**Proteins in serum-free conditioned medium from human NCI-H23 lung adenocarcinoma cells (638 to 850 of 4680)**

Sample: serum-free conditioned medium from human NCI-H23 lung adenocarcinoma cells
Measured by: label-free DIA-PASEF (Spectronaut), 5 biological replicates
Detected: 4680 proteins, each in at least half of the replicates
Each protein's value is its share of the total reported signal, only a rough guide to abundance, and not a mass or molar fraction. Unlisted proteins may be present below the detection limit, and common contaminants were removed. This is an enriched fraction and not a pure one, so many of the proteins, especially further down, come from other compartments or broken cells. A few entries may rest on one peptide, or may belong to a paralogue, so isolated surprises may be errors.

| Symbol | Accession | Protein | Abundance (ppm) | Annotated in |
| --- | --- | --- | --- | --- |
| CALR | P27797 | Calreticulin | 270 | endoplasmic reticulum and cytoplasm |
| EIF4E | P06730 | Eukaryotic translation initiation factor 4E | 270 | cytoplasm and p-body |
| CHGB | P05060 | Secretogranin-1 | 270 | secreted |
| VARS1 | P26640 | Valine--tRNA ligase | 270 |  |
| DDAH2 | O95865 | Putative hydrolase DDAH2 | 270 | cytoplasm and mitochondrion |
| ATP6AP1 | Q15904 | V-type proton ATPase subunit S1 | 270 | endoplasmic reticulum and cytoplasmic vesicle |
| SEPTIN7 | Q16181 | Septin-7 | 270 | cytoplasm and chromosome |
| PSMB9 | P28065 | Proteasome subunit beta type-9 | 260 | cytoplasm and nucleus |
| SLC3A2 | P08195 | Amino acid transporter heavy chain SLC3A2 | 260 | apical cell membrane and cell membrane |
| RPRD1B | Q9NQG5 | Regulation of nuclear pre-mRNA domain-containing protein 1B | 260 | nucleus |
| ANP32B | Q92688 | Acidic leucine-rich nuclear phosphoprotein 32 family member B | 260 | nucleus and cytoplasm |
| IQGAP1 | P46940 | Ras GTPase-activating-like protein IQGAP1 | 260 | cell membrane and nucleus |
| RRM2 | P31350 | Ribonucleoside-diphosphate reductase subunit M2 | 260 | cytoplasm and nucleus |
| DHX15 | O43143 | ATP-dependent RNA helicase DHX15 | 260 | nucleus and nucleolus |
| RAB18 | Q9NP72 | Ras-related protein Rab-18 | 260 | endoplasmic reticulum and Golgi |
| PSMC1 | P62191 | 26S proteasome regulatory subunit 4 | 260 | cytoplasm and nucleus |
| SF3A2 | Q15428 | Splicing factor 3A subunit 2 | 260 | nucleus |
| EIF3A | Q14152 | Eukaryotic translation initiation factor 3 subunit A | 260 | cytoplasm |
| SEMA4C | Q9C0C4 | Semaphorin-4C | 260 | postsynaptic density membrane and cytoplasmic vesicle |
| PTPRD | P23468 | Receptor-type tyrosine-protein phosphatase delta | 260 | membrane |
| DLD | P09622 | Dihydrolipoyl dehydrogenase, mitochondrial | 260 | mitochondrion and nucleus |
| LSM6 | P62312 | U6 snRNA-associated Sm-like protein LSm6 | 250 | cytoplasm and nucleus |
| RPS25 | P62851 | Small ribosomal subunit protein eS25 | 250 | cytoplasm |
| RPL17 | P18621 | Large ribosomal subunit protein uL22 | 250 | cytoplasm |
| CYRIB | Q9NUQ9 | CYFIP-related Rac1 interactor B | 250 | membrane and mitochondrion |
| CHMP1A | Q9HD42 | Charged multivesicular body protein 1a | 250 | cytoplasm and endosome membrane |
| GLUD1 | P00367 | Glutamate dehydrogenase 1, mitochondrial | 250 | mitochondrion and endoplasmic reticulum |
| SARNP | P82979 | SAP domain-containing ribonucleoprotein | 250 | nucleus |
| BGN | P21810 | Biglycan | 250 | secreted and extracellular space |
| RPL23 | P62829 | Large ribosomal subunit protein uL14 | 250 | cytoplasm |
| PFDN1 | O60925 | Prefoldin subunit 1 | 250 |  |
| MAPK1 | P28482 | Mitogen-activated protein kinase 1 | 250 | cytoplasm and cytoskeleton |
| MARS1 | P56192 | Methionine--tRNA ligase, cytoplasmic | 250 | cytoplasm and cytosol |
| PSMC3 | P17980 | 26S proteasome regulatory subunit 6A | 250 | cytoplasm and nucleus |
| DARS1 | P14868 | Aspartate--tRNA ligase, cytoplasmic | 250 | cytoplasm and cytosol |
| GMPS | P49915 | GMP synthase [glutamine-hydrolyzing] | 250 | cytoplasm and cytosol |
| PLOD1 | Q02809 | Procollagen-lysine,2-oxoglutarate 5-dioxygenase 1 | 250 | rough endoplasmic reticulum membrane |
| HMGN3 | Q15651 | High mobility group nucleosome-binding domain-containing protein 3 | 240 | nucleus |
| PCBP1 | Q15365 | Poly(rC)-binding protein 1 | 240 | nucleus and cytoplasm |
| NPTX2 | P47972 | Neuronal pentraxin-2 | 240 | secreted |
| RPS18 | P62269 | Small ribosomal subunit protein uS13 | 240 | cytoplasm |
| PTK7 | Q13308 | Inactive tyrosine-protein kinase 7 | 240 | membrane and cell junction |
| COL6A1 | P12109 | Collagen alpha-1(VI) chain | 240 | secreted and extracellular space |
| C4A | P0C0L4 | Complement C4-A | 240 | secreted and synapse |
| PGM2 | Q96G03 | Phosphopentomutase | 240 | cytoplasm and cytosol |
| SEPTIN9 | Q9UHD8 | Septin-9 | 240 | cytoplasm and cytoskeleton |
| EIF5 | P55010 | Eukaryotic translation initiation factor 5 | 240 | cytoplasm |
| TXNDC5 | Q8NBS9 | Thioredoxin domain-containing protein 5 | 240 | endoplasmic reticulum |
| SNX12 | Q9UMY4 | Sorting nexin-12 | 240 | membrane |
| ATIC | P31939 | Bifunctional purine biosynthesis protein ATIC | 240 | cytoplasm and cytosol |
| ATP1B3 | P54709 | Sodium/potassium-transporting ATPase subunit beta-3 | 240 | apical cell membrane and basolateral cell membrane |
| EEF1E1 | O43324 | Eukaryotic translation elongation factor 1 epsilon-1 | 240 | cytoplasm and cytosol |
| SUGT1 | Q9Y2Z0 | Protein SGT1 homolog | 240 | cytoplasm and nucleus |
| GSN | P06396 | Gelsolin | 240 | cytoplasm and cytoskeleton |
| MACF1 | Q9UPN3 | Microtubule-actin cross-linking factor 1, isoforms 1/2/3/4/5 | 240 | cytoplasm and cytoskeleton |
| CCDC168 | Q8NDH2 | Leucine-rich repeat transmembrane protein CCDC168 | 240 | membrane |
| TGM2 | P21980 | Protein-glutamine gamma-glutamyltransferase 2 | 240 | cytoplasm and cytosol |
| ELOB | Q15370 | Elongin-B | 240 | nucleus |
| CAST | P20810 | Calpastatin | 230 |  |
| MIX23 | Q4VC31 | Protein MIX23 | 230 |  |
| LIMA1 | Q9UHB6 | LIM domain and actin-binding protein 1 | 230 | cytoplasm and cell junction |
| ZNRD2 | O60232 | Protein ZNRD2 | 230 | cytoplasm |
| RPL7A | P62424 | Large ribosomal subunit protein eL8 | 230 | cytoplasm |
| CD9 | P21926 | CD9 antigen | 230 | cell membrane and membrane |
| H2AZ1/H2AZ2 | P0C0S5 | Histone H2A.Z | 230 | nucleus and chromosome |
| ITGA2 | P17301 | Integrin alpha-2 | 230 | membrane |
| PTMA | P06454 | Prothymosin alpha | 230 | nucleus |
| GMFG | O60234 | Glia maturation factor gamma | 230 |  |
| SH3GL1 | Q99961 | Endophilin-A2 | 230 | cytoplasm and early endosome membrane |
| NECTIN2 | Q92692 | Nectin-2 | 230 | cell membrane |
| RPS19 | P39019 | Small ribosomal subunit protein eS19 | 230 | cytoplasm and nucleus |
| SEPHS1 | P49903 | Selenide, water dikinase 1 | 230 | cell membrane and nucleus |
| DBN1 | Q16643 | Drebrin | 230 | cytoplasm and cell projection |
| NRAS | P01111 | GTPase NRas | 230 | cell membrane and Golgi |
| FKBP1A | P62942 | Peptidyl-prolyl cis-trans isomerase FKBP1A | 230 | cytoplasm and cytosol |
| EIF3C | Q99613 | Eukaryotic translation initiation factor 3 subunit C | 230 | cytoplasm |
| UFM1 | P61960 | Ubiquitin-fold modifier 1 | 230 | nucleus and cytoplasm |
| PPIC | P45877 | Peptidyl-prolyl cis-trans isomerase C | 230 | cytoplasm |
| NSFL1C | Q9UNZ2 | NSFL1 cofactor p47 | 230 | nucleus and Golgi |
| COL5A2 | P05997 | Collagen alpha-2(V) chain | 230 | secreted and extracellular space |
| EMG1 | Q92979 | Ribosomal RNA small subunit methyltransferase NEP1 | 230 | nucleus and nucleolus |
| RANGAP1 | P46060 | Ran GTPase-activating protein 1 | 230 | cytoplasm and nucleus |
| EWSR1 | Q01844 | RNA-binding protein EWS | 220 | nucleus and cytoplasm |
| GART | P22102 | Trifunctional purine biosynthetic protein adenosine-3 | 220 |  |
| HEXA | P06865 | Beta-hexosaminidase subunit alpha | 220 | lysosome |
| RPS20 | P60866 | Small ribosomal subunit protein uS10 | 220 | cytoplasm |
| ACYP1 | P07311 | Acylphosphatase-1 | 220 |  |
| GRPEL1 | Q9HAV7 | GrpE protein homolog 1, mitochondrial | 220 | mitochondrion |
| COLGALT1 | Q8NBJ5 | Procollagen galactosyltransferase 1 | 220 | endoplasmic reticulum |
| PCOLCE | Q15113 | Procollagen C-endopeptidase enhancer 1 | 220 | secreted |
| ADSL | P30566 | Adenylosuccinate lyase | 220 |  |
| KRT19 | P08727 | Keratin, type I cytoskeletal 19 | 220 |  |
| LDLR | P01130 | Low-density lipoprotein receptor | 220 | cell membrane and membrane |
| PSMD13 | Q9UNM6 | 26S proteasome non-ATPase regulatory subunit 13 | 220 |  |
| PGM3 | O95394 | Phosphoacetylglucosamine mutase | 220 |  |
| EIF4H | Q15056 | Eukaryotic translation initiation factor 4H | 220 | cytoplasm and perinuclear region |
| ZBTB40 | Q9NUA8 | Zinc finger and BTB domain-containing protein 40 | 220 | nucleus |
| SNU13 | P55769 | NHP2-like protein 1 | 220 | nucleus and nucleolus |
| EIF4A3 | P38919 | Eukaryotic initiation factor 4A-III | 220 | nucleus and cytoplasm |
| CDC42 | P60953 | Cell division control protein 42 homolog | 220 | cell membrane and cytoplasm |
| DYNC1I2 | Q13409 | Cytoplasmic dynein 1 intermediate chain 2 | 220 | cytoplasm and cytoskeleton |
| TCEA1 | P23193 | Transcription elongation factor A protein 1 | 220 | nucleus |
| PPP1R14B | Q96C90 | Protein phosphatase 1 regulatory subunit 14B | 220 | cytoplasm |
| SYPL1 | Q16563 | Synaptophysin-like protein 1 | 220 | cytoplasmic vesicle membrane and melanosome |
| EFHD2 | Q96C19 | EF-hand domain-containing protein D2 | 220 | membrane raft |
| TPP1 | O14773 | Tripeptidyl-peptidase 1 | 220 | lysosome and melanosome |
| SEPTIN11 | Q9NVA2 | Septin-11 | 220 | cytoplasm and cytoskeleton |
| GSR | P00390 | Glutathione reductase, mitochondrial | 220 | mitochondrion and cytoplasm |
| SORD | Q00796 | Sorbitol dehydrogenase | 220 | mitochondrion and cell projection |
| EFNB1 | P98172 | Ephrin-B1 | 220 | cell membrane and membrane raft |
| COPZ1 | P61923 | Coatomer subunit zeta-1 | 210 | cytoplasm and Golgi |
| EIF1B/EIF1 | O60739 | Eukaryotic translation initiation factor 1b | 210 |  |
| IGFBPL1 | Q8WX77 | Insulin-like growth factor-binding protein-like 1 | 210 | secreted |
| PSMD12 | O00232 | 26S proteasome non-ATPase regulatory subunit 12 | 210 |  |
| ANP32E | Q9BTT0 | Acidic leucine-rich nuclear phosphoprotein 32 family member E | 210 | cytoplasm and nucleus |
| AIFM1 | O95831 | Apoptosis-inducing factor 1, mitochondrial | 210 | mitochondrion and cytoplasm |
| HNRNPU | Q00839 | Heterogeneous nuclear ribonucleoprotein U | 210 | nucleus and chromosome |
| APRT | P07741 | Adenine phosphoribosyltransferase | 210 | cytoplasm |
| FLNB | O75369 | Filamin-B | 210 | cytoplasm and cell cortex |
| CDH2 | P19022 | Cadherin-2 | 210 | cell membrane and sarcolemma |
| CALD1 | Q05682 | Caldesmon | 210 | cytoplasm and cytoskeleton |
| CHORDC1 | Q9UHD1 | Cysteine and histidine-rich domain-containing protein 1 | 210 |  |
| MAT2B | Q9NZL9 | Methionine adenosyltransferase 2 subunit beta | 210 |  |
| CTPS1 | P17812 | CTP synthase 1 | 210 | cytoplasm and cytosol |
| PRDX3 | P30048 | Thioredoxin-dependent peroxide reductase, mitochondrial | 210 | mitochondrion and cytoplasm |
| PCSK1N | Q9UHG2 | ProSAAS | 210 | secreted and Golgi |
| DENR | O43583 | Density-regulated protein | 210 | cytoplasm |
| FAH | P16930 | Fumarylacetoacetase | 210 |  |
| ATP6V1A | P38606 | V-type proton ATPase catalytic subunit A | 210 | cytoplasm and cytosol |
| IPO4 | Q8TEX9 | Importin-4 | 210 | cytoplasm and nucleus |
| TIMM13 | Q9Y5L4 | Mitochondrial import inner membrane translocase subunit Tim13 | 210 | mitochondrion |
| TIPRL | O75663 | TIP41-like protein | 210 | cytoplasm |
| TAX1BP3 | O14907 | Tax1-binding protein 3 | 210 | cytoplasm and nucleus |
| SF3A3 | Q12874 | Splicing factor 3A subunit 3 | 210 | nucleus |
| ACY1 | Q03154 | Aminoacylase-1 | 210 | cytoplasm |
| PBDC1 | Q9BVG4 | Protein PBDC1 | 210 |  |
| TWF1 | Q12792 | Twinfilin-1 | 210 | cytoplasm and cytoskeleton |
| AIP | O00170 | AH receptor-interacting protein | 210 | cytoplasm |
| ZNF207 | O43670 | BUB3-interacting and GLEBS motif-containing protein ZNF207 | 210 | nucleus and chromosome |
| RAB2A | P61019 | Ras-related protein Rab-2A | 200 | endoplasmic reticulum and melanosome |
| TSNAX | Q99598 | Translin-associated protein X | 200 | cytoplasm and perinuclear region |
| CIAPIN1 | Q6FI81 | Anamorsin | 200 | cytoplasm and nucleus |
| CTSV | O60911 | Cathepsin L2 | 200 | lysosome |
| COX17 | Q14061 | Cytochrome c oxidase copper chaperone | 200 | mitochondrion and cytoplasm |
| EIF5B | O60841 | Eukaryotic translation initiation factor 5B | 200 | cytoplasm |
| USP14 | P54578 | Ubiquitin carboxyl-terminal hydrolase 14 | 200 | cytoplasm and cell membrane |
| SF3B4 | Q15427 | Splicing factor 3B subunit 4 | 200 | nucleus |
| P0DOX8 | P0DOX8 | Immunoglobulin lambda-1 light chain | 200 | secreted and cell membrane |
| DUT | P33316 | Deoxyuridine 5'-triphosphate nucleotidohydrolase, mitochondrial | 200 | nucleus and mitochondrion |
| PPP1CA | P62136 | Serine/threonine-protein phosphatase PP1-alpha catalytic subunit | 200 | cytoplasm and nucleus |
| DFFA | O00273 | DNA fragmentation factor subunit alpha | 200 | cytoplasm |
| RCC2 | Q9P258 | Protein RCC2 | 200 | nucleus and nucleolus |
| TRAP1 | Q12931 | Heat shock protein 75 kDa, mitochondrial | 200 | mitochondrion |
| TIGAR | Q9NQ88 | Fructose-2,6-bisphosphatase TIGAR | 200 | cytoplasm and nucleus |
| PGM1 | P36871 | Phosphoglucomutase-1 | 200 | cytoplasm |
| RPL13A | P40429 | Large ribosomal subunit protein uL13 | 200 | cytoplasm |
| PHF5A | Q7RTV0 | PHD finger-like domain-containing protein 5A | 200 | nucleus |
| MYG1 | Q9HB07 | MYG1 exonuclease | 200 | nucleus and nucleoplasm |
| TGFB1 | P01137 | Transforming growth factor beta-1 proprotein | 200 | secreted and extracellular space |
| PSMG2 | Q969U7 | Proteasome assembly chaperone 2 | 200 | nucleus |
| TUBB2A | Q13885 | Tubulin beta-2A chain | 200 | cytoplasm and cytoskeleton |
| NUDT21 | O43809 | Cleavage and polyadenylation specificity factor subunit 5 | 200 | nucleus and cytoplasm |
| HNRNPF | P52597 | Heterogeneous nuclear ribonucleoprotein F | 200 | nucleus and nucleoplasm |
| EIF2A | Q9BY44 | Eukaryotic translation initiation factor 2A | 200 |  |
| RPL13 | P26373 | Large ribosomal subunit protein eL13 | 200 | cytoplasm |
| CPSF1 | Q10570 | Cleavage and polyadenylation specificity factor subunit 1 | 200 | nucleus and nucleoplasm |
| PYM1 | Q9BRP8 | Partner of Y14 and mago | 200 | cytoplasm and nucleus |
| PPIAL4G | P0DN37 | Peptidyl-prolyl cis-trans isomerase A-like 4G | 200 | cytoplasm |
| UBE2M | P61081 | NEDD8-conjugating enzyme Ubc12 | 190 |  |
| PITHD1 | Q9GZP4 | PITH domain-containing protein 1 | 190 | cytoplasm |
| ENSA | O43768 | Alpha-endosulfine | 190 | cytoplasm |
| MAP2K2 | P36507 | Dual specificity mitogen-activated protein kinase kinase 2 | 190 | cytoplasm and membrane |
| KHDRBS1 | Q07666 | KH domain-containing, RNA-binding, signal transduction-associated protein 1 | 190 | nucleus and cytoplasm |
| IPO5 | O00410 | Importin-5 | 190 | cytoplasm and nucleus |
| PSMD6 | Q15008 | 26S proteasome non-ATPase regulatory subunit 6 | 190 |  |
| HSPA9 | P38646 | Stress-70 protein, mitochondrial | 190 | mitochondrion and nucleus |
| WDR12 | Q9GZL7 | Ribosome biogenesis protein WDR12 | 190 | nucleus and nucleolus |
| TUBB3 | Q13509 | Tubulin beta-3 chain | 190 | cytoplasm and cytoskeleton |
| ATXN2L | Q8WWM7 | Ataxin-2-like protein | 190 | membrane and cytoplasm |
| TWSG1 | Q9GZX9 | Twisted gastrulation protein homolog 1 | 190 | secreted |
| RPAP3 | Q9H6T3 | RNA polymerase II-associated protein 3 | 190 |  |
| HNRNPDL | O14979 | Heterogeneous nuclear ribonucleoprotein D-like | 190 | nucleus and cytoplasm |
| ELOC | Q15369 | Elongin-C | 190 | nucleus |
| PRSS23 | O95084 | Serine protease 23 | 190 | secreted |
| BTD | P43251 | Biotinidase | 190 | secreted and extracellular space |
| C12orf57 | Q99622 | Protein C10 | 190 | cytoplasm |
| ASNS | P08243 | Asparagine synthetase [glutamine-hydrolyzing] | 190 |  |
| PLBD2 | Q8NHP8 | Putative phospholipase B-like 2 | 190 | lysosome |
| EIF3I | Q13347 | Eukaryotic translation initiation factor 3 subunit I | 190 | cytoplasm |
| RAD23A | P54725 | UV excision repair protein RAD23 homolog A | 190 | nucleus |
| FAM53C | Q9NYF3 | Protein FAM53C | 190 |  |
| HMBS | P08397 | Porphobilinogen deaminase | 190 | cytoplasm and cytosol |
| PACSIN2 | Q9UNF0 | Protein kinase C and casein kinase substrate in neurons protein 2 | 190 | cytoplasm and cytoskeleton |
| DPP9 | Q86TI2 | Dipeptidyl peptidase 9 | 190 | cytoplasm and cytosol |
| CSTF2 | P33240 | Cleavage stimulation factor subunit 2 | 190 | nucleus |
| CTBS | Q01459 | Di-N-acetylchitobiase | 190 | lysosome |
| PTPA | Q15257 | Serine/threonine-protein phosphatase 2A activator | 190 | cytoplasm and nucleus |
| EIF3L | Q9Y262 | Eukaryotic translation initiation factor 3 subunit L | 190 | cytoplasm |
| SRSF2 | Q01130 | Serine/arginine-rich splicing factor 2 | 190 | nucleus and nucleoplasm |
| SNX2 | O60749 | Sorting nexin-2 | 190 | early endosome membrane and cell projection |
| GFUS | Q13630 | GDP-L-fucose synthase | 190 |  |
| QPCT | Q16769 | Glutaminyl-peptide cyclotransferase | 190 | secreted |
| TXNDC12 | O95881 | Thioredoxin domain-containing protein 12 | 190 | endoplasmic reticulum |
| PSMA2 | P25787 | Proteasome subunit alpha type-2 | 190 | cytoplasm and nucleus |
| NUDCD1 | Q96RS6 | NudC domain-containing protein 1 | 190 | cytoplasm and nucleus |
| DNAJC9 | Q8WXX5 | DnaJ homolog subfamily C member 9 | 180 | nucleus and cytoplasm |
| MYOF | Q9NZM1 | Myoferlin | 180 | cell membrane and nucleus |
| RPS27 | P42677 | Small ribosomal subunit protein eS27 | 180 | cytoplasm and nucleus |
| CDH1 | P12830 | Cadherin-1 | 180 | cell junction and adherens junction |
| PFAS | O15067 | Phosphoribosylformylglycinamidine synthase | 180 | cytoplasm |
| GMFB | P60983 | Glia maturation factor beta | 180 |  |
| ACTR1B | P42025 | Beta-centractin | 180 | cytoplasm and cytoskeleton |
| ELAVL1 | Q15717 | ELAV-like protein 1 | 180 | cytoplasm and nucleus |